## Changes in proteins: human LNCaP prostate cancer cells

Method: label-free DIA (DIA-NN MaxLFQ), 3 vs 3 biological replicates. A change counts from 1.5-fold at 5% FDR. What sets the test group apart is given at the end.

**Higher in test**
TRIB3 (Tribbles homolog 3) [Q96RU7]: 5.1-fold, 3/3 agree; PRELID1 (PRELI domain-containing protein 1, mitochondrial) [Q9Y255]: 2.2-fold, 3/3 agree; CHCHD2 (Coiled-coil-helix-coiled-coil-helix domain-containing protein 2) [Q9Y6H1]: 1.9-fold, 3/3 agree.

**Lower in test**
MRPL11 (Large ribosomal subunit protein uL11m) [Q9Y3B7]: 5.4-fold, 2/2 agree; MRPS12 (Small ribosomal subunit protein uS12m) [O15235]: 5-fold, 2/2 agree; MRPL16 (Large ribosomal subunit protein uL16m) [Q9NX20]: 4.8-fold, 2/2 agree; ERAL1 (GTPase Era, mitochondrial) [O75616]: 4.7-fold, 3/3 agree; MRPL30 (Large ribosomal subunit protein uL30m) [Q8TCC3]: 4.7-fold, 3/3 agree; MRPL24 (Large ribosomal subunit protein uL24m) [Q96A35]: 4.6-fold, 3/3 agree; PTCD3 (Small ribosomal subunit protein mS39) [Q96EY7]: 4.6-fold, 3/3 agree; MRPL28 (Large ribosomal subunit protein bL28m) [Q13084]: 4.5-fold, 3/3 agree; MRPS30 (Large ribosomal subunit protein mL65) [Q9NP92]: 4.2-fold, 3/3 agree; MRPL19 (Large ribosomal subunit protein bL19m) [P49406]: 4.2-fold, 3/3 agree; MRPL23 (Large ribosomal subunit protein uL23m) [Q16540]: 4.1-fold, 3/3 agree; MRPL47 (Large ribosomal subunit protein uL29m) [Q9HD33]: 3.9-fold, 3/3 agree; MRPL55 (Large ribosomal subunit protein mL55) [Q7Z7F7]: 3.9-fold, 2/2 agree; MRPL17 (Large ribosomal subunit protein bL17m) [Q9NRX2]: 3.8-fold, 3/3 agree; MRPL27 (Large ribosomal subunit protein bL27m) [Q9P0M9]: 3.8-fold, 2/2 agree; MRPL38 (Large ribosomal subunit protein mL38) [Q96DV4]: 3.7-fold, 3/3 agree; MRPL58 (Large ribosomal subunit protein mL62) [Q14197]: 3.6-fold, 3/3 agree; MRPS31 (Small ribosomal subunit protein mS31) [Q92665]: 3.6-fold, 3/3 agree.
MRPL3 (Large ribosomal subunit protein uL3m) [P09001]: 3.6-fold, 2/2 agree; MRPL22 (Large ribosomal subunit protein uL22m) [Q9NWU5]: 3.5-fold, 3/3 agree; MRPL37 (Large ribosomal subunit protein mL37) [Q9BZE1]: 3.5-fold, 3/3 agree; MRPL45 (Large ribosomal subunit protein mL45) [Q9BRJ2]: 3.4-fold, 3/3 agree; MRPL39 (Large ribosomal subunit protein mL39) [Q9NYK5]: 3.4-fold, 3/3 agree; MRPL40 (Large ribosomal subunit protein mL40) [Q9NQ50]: 3.2-fold, 3/3 agree; MRPS35 (Small ribosomal subunit protein mS35) [P82673]: 3.1-fold, 3/3 agree; MCCC1 (Methylcrotonoyl-CoA carboxylase subunit alpha, mitochondrial) [Q96RQ3]: 3.1-fold, 3/3 agree; MRPS11 (Small ribosomal subunit protein uS11m) [P82912]: 3.1-fold, 3/3 agree; MIEF1 (Mitochondrial ribosome and complex I assembly factor AltMIEF1) [L0R8F8]: 3.1-fold, 3/3 agree; MALSU1 (Mitochondrial assembly of ribosomal large subunit protein 1) [Q96EH3]: 3.1-fold, 2/2 agree; MRPS9 (Small ribosomal subunit protein uS9m) [P82933]: 2.9-fold, 3/3 agree; MRPS7 (Small ribosomal subunit protein uS7m) [Q9Y2R9]: 2.9-fold, 3/3 agree; MRPL48 (Large ribosomal subunit protein mL48) [Q96GC5]: 2.9-fold, 2/2 agree; MRPL41 (Large ribosomal subunit protein mL41) [Q8IXM3]: 2.8-fold, 3/3 agree; NDUFAF1 (Complex I intermediate-associated protein 30, mitochondrial) [Q9Y375]: 2.6-fold, 2/2 agree; MRPS5 (Small ribosomal subunit protein uS5m) [P82675]: 2.6-fold, 3/3 agree; MRPL44 (Large ribosomal subunit protein mL44) [Q9H9J2]: 2.6-fold, 3/3 agree.
MRPL32 (Large ribosomal subunit protein bL32m) [Q9BYC8]: 2.5-fold, 3/3 agree; MRPL53 (Large ribosomal subunit protein mL53) [Q96EL3]: 2.3-fold, 3/3 agree; NOA1 (Nitric oxide-associated protein 1) [Q8NC60]: 2.2-fold, 3/3 agree; MRPL15 (Large ribosomal subunit protein uL15m) [Q9P015]: 2.2-fold, 3/3 agree; MRPL49 (Large ribosomal subunit protein mL49) [Q13405]: 2.2-fold, 3/3 agree; LRPPRC (Leucine-rich PPR motif-containing protein, mitochondrial) [P42704]: 2.2-fold, 3/3 agree; DDX28 (Probable ATP-dependent RNA helicase DDX28) [Q9NUL7]: 2.2-fold, 3/3 agree; MRPL20 (Large ribosomal subunit protein bL20m) [Q9BYC9]: 2.2-fold, 3/3 agree; MRPL2 (Large ribosomal subunit protein uL2m) [Q5T653]: 2.1-fold, 3/3 agree; SLIRP (SRA stem-loop-interacting RNA-binding protein, mitochondrial) [Q9GZT3]: 2.1-fold, 3/3 agree; GTPBP10 (GTP-binding protein 10) [A4D1E9]: 2-fold, 3/3 agree; METAP2 (Methionine aminopeptidase 2) [P50579]: 1.9-fold, 3/3 agree; ACAD10 (Acyl-CoA dehydrogenase family member 10) [Q6JQN1]: 1.8-fold, 3/3 agree; MRPS15 (Small ribosomal subunit protein uS15m) [P82914]: 1.8-fold, 3/3 agree; MTIF2 (Translation initiation factor IF-2, mitochondrial) [P46199]: 1.8-fold, 3/3 agree; SPATA20 (Spermatogenesis-associated protein 20) [Q8TB22]: 1.7-fold, 3/3 agree; AARS2 (Alanine--tRNA ligase, mitochondrial) [Q5JTZ9]: 1.7-fold, 3/3 agree; MT-ND5 (NADH-ubiquinone oxidoreductase chain 5) [P03915]: 1.6-fold, 3/3 agree.
GRPEL2 (GrpE protein homolog 2, mitochondrial) [Q8TAA5]: 1.6-fold, 3/3 agree.

The two groups: GC7 vs untreated. LNCaP cells, an androgen-sensitive human prostate adenocarcinoma line, were treated with GC7 and compared with untreated cells. GC7 inhibits deoxyhypusine synthase, the first enzyme in the hypusination of the translation factor eIF5A. Hypusinated eIF5A supports translation elongation at difficult motifs and has been tied to mitochondrial metabolism in prostate cancer.

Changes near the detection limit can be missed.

Nearly all of the decreases are proteins of the mitochondrial ribosome or factors that assemble it, such as ERAL1, MALSU1 and GTPBP10. Few proteins rise; the largest increase is in TRIB3, a stress-induced target of ATF4.